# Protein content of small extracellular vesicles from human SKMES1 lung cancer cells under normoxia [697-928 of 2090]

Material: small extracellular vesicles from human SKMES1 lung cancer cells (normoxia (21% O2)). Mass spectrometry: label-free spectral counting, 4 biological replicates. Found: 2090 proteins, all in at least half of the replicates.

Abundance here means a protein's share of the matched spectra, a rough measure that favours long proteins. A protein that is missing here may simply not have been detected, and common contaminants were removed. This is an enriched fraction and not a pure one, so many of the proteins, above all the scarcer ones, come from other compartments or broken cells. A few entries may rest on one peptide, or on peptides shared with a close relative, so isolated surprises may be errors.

| gene | share (%) |
| --- | --- |
| VPS37C | 0.035 |
| MVB12A | 0.035 |
| SF3B2 | 0.035 |
| ACTR1A | 0.035 |
| PRPF19 | 0.035 |
| PEF1 | 0.035 |
| THBD | 0.035 |
| TSPAN9 | 0.035 |
| SLC39A10 | 0.035 |
| MYADM | 0.035 |
| MXRA8 | 0.035 |
| SYNGR2 | 0.035 |
| SMARCC2 | 0.035 |
| LAMP1 | 0.035 |
| STX3 | 0.035 |
| BLVRA | 0.035 |
| BAG6 | 0.035 |
| YWHAG | 0.035 |
| GSPT1 | 0.035 |
| CLIC4 | 0.035 |
| APEH | 0.034 |
| TGFBR2 | 0.034 |
| VPS4A | 0.034 |
| MCM2 | 0.034 |
| EPHB4 | 0.034 |
| H2BC15 | 0.034 |
| SRP72 | 0.034 |
| RPL13 | 0.034 |
| U2AF2 | 0.034 |
| POP1 | 0.034 |
| EIF2S1 | 0.034 |
| RPS20 | 0.034 |
| RPL13A | 0.034 |
| MDH2 | 0.034 |
| RPL30 | 0.034 |
| S100A10 | 0.034 |
| COPS4 | 0.033 |
| CBR1 | 0.033 |
| FARSB | 0.033 |
| HMGA1 | 0.032 |
| RSPRY1 | 0.032 |
| AKR7A2 | 0.032 |
| SMC4 | 0.032 |
| GSDME | 0.032 |
| SLC43A3 | 0.032 |
| SLC35B2 | 0.032 |
| CALR | 0.032 |
| F3 | 0.032 |
| HDAC2 | 0.032 |
| PURA | 0.032 |
| CORO1B | 0.032 |
| HNRNPD | 0.032 |
| ARF4 | 0.032 |
| RAB8A | 0.032 |
| RAB32 | 0.032 |
| TXN | 0.032 |
| B2M | 0.032 |
| MCM6 | 0.032 |
| GRB2 | 0.032 |
| CHMP6 | 0.032 |
| EMB | 0.032 |
| IL6ST | 0.032 |
| ITGB3 | 0.032 |
| RPL32 | 0.032 |
| CAPNS1 | 0.032 |
| C1QBP | 0.032 |
| SNRNP70 | 0.032 |
| CHMP2A | 0.032 |
| USP14 | 0.032 |
| EVA1B | 0.032 |
| SRP68 | 0.032 |
| AIDA | 0.032 |
| HPCAL1 | 0.032 |
| CSNK2A1 | 0.032 |
| PSME1 | 0.031 |
| CDC37 | 0.031 |
| HMGA2 | 0.031 |
| RCC1 | 0.031 |
| HSPE1 | 0.031 |
| RRBP1 | 0.031 |
| FAS | 0.031 |
| STAM | 0.031 |
| AFDN | 0.031 |
| PVR | 0.03 |
| LGALS3 | 0.03 |
| CAPZA1 | 0.03 |
| UTRN | 0.03 |
| CYRIB | 0.03 |
| ENPP1 | 0.03 |
| RSL1D1 | 0.029 |
| RPL36 | 0.029 |
| SEMA7A | 0.029 |
| RPL27A | 0.029 |
| RBMX | 0.029 |
| ARPC2 | 0.029 |
| TNFRSF1A | 0.029 |
| LRRC8A | 0.029 |
| SLC19A1 | 0.029 |
| UBTD1 | 0.029 |
| CD47 | 0.029 |
| HNRNPH1 | 0.029 |
| CAV1 | 0.029 |
| NECTIN2 | 0.029 |
| SMC3 | 0.029 |
| PSME4 | 0.029 |
| GPS1 | 0.029 |
| CAND1 | 0.029 |
| HUWE1 | 0.029 |
| CTSB | 0.029 |
| RAB13 | 0.029 |
| ENAH | 0.029 |
| PLSCR3 | 0.029 |
| TACSTD2 | 0.029 |
| PA2G4 | 0.029 |
| GNAQ | 0.029 |
| NARS1 | 0.029 |
| ATP6V1H | 0.029 |
| PRDX5 | 0.029 |
| TPT1 | 0.029 |
| WASF2 | 0.029 |
| PFKM | 0.029 |
| SUB1 | 0.029 |
| DBNL | 0.029 |
| YARS1 | 0.029 |
| KHSRP | 0.029 |
| PSMD4 | 0.029 |
| TUBA1C | 0.029 |
| SRC | 0.029 |
| RALB | 0.029 |
| RPL17 | 0.029 |
| TSPAN5 | 0.029 |
| DCTN2 | 0.029 |
| MMS19 | 0.029 |
| PODXL | 0.029 |
| MMP2 | 0.029 |
| DDB1 | 0.029 |
| ST13 | 0.029 |
| MGRN1 | 0.029 |
| LRRC47 | 0.029 |
| STX12 | 0.029 |
| PTPRS | 0.029 |
| ANTXR2 | 0.029 |
| SLC4A2 | 0.027 |
| LIN7C | 0.027 |
| FABP5 | 0.027 |
| ZYX | 0.027 |
| EIF6 | 0.027 |
| DKC1 | 0.027 |
| SLC39A6 | 0.027 |
| CTSA | 0.026 |
| RAB5A | 0.026 |
| TNFRSF10A | 0.026 |
| RBBP4 | 0.026 |
| COPS2 | 0.026 |
| VAMP3 | 0.026 |
| SKIC8 | 0.026 |
| PTPN11 | 0.026 |
| SNRPD1 | 0.026 |
| SCRIB | 0.026 |
| PSAP | 0.026 |
| SRRT | 0.026 |
| PMPCA | 0.026 |
| FBLN2 | 0.026 |
| CHP1 | 0.026 |
| ATL3 | 0.026 |
| PTBP1 | 0.026 |
| HNRNPF | 0.026 |
| AP1G1 | 0.026 |
| HMGCS1 | 0.026 |
| HS2ST1 | 0.026 |
| POLR1B | 0.026 |
| SEPTIN11 | 0.026 |
| SSB | 0.026 |
| AMPD2 | 0.026 |
| LIMA1 | 0.026 |
| HLA-C | 0.026 |
| ADSL | 0.026 |
| PLPP2 | 0.026 |
| SCAMP2 | 0.026 |
| MPP1 | 0.026 |
| RPS23 | 0.026 |
| TUBB4B | 0.026 |
| RPL24 | 0.026 |
| LSS | 0.026 |
| ME1 | 0.026 |
| FMNL2 | 0.026 |
| POLR1C | 0.026 |
| COL1A1 | 0.026 |
| BAG3 | 0.026 |
| GOLIM4 | 0.026 |
| PLOD2 | 0.026 |
| PTTG1IP | 0.026 |
| NCAPD2 | 0.026 |
| BTN2A1 | 0.026 |
| ATP6V1E1 | 0.026 |
| HDGF | 0.026 |
| AHSA1 | 0.026 |
| HNRNPUL1 | 0.026 |
| KRT8 | 0.026 |
| TNFRSF10B | 0.026 |
| U2AF1 | 0.026 |
| WDR77 | 0.026 |
| PDIA3 | 0.026 |
| TUBA4A | 0.026 |
| SNRPD3 | 0.026 |
| VAMP8 | 0.026 |
| LTBP3 | 0.026 |
| SRGAP2 | 0.026 |
| SLC31A1 | 0.026 |
| STAT3 | 0.026 |
| SNRPB | 0.026 |
| RSU1 | 0.026 |
| SUPT16H | 0.024 |
| SCAMP1 | 0.024 |
| PTPRA | 0.024 |
| NADSYN1 | 0.024 |
| SNRPE | 0.024 |
| CMTM6 | 0.024 |
| AP2A2 | 0.024 |
| CCAR2 | 0.024 |
| RAB1B | 0.024 |
| SLC12A4 | 0.024 |
| SRSF3 | 0.024 |
| COPG1 | 0.024 |
| SNRPA1 | 0.024 |
| RAC2 | 0.023 |
| NUDC | 0.023 |
| CAMK2D | 0.023 |
| ITM2C | 0.023 |
| ENG | 0.023 |
| PRDX2 | 0.023 |
| UBE2N | 0.023 |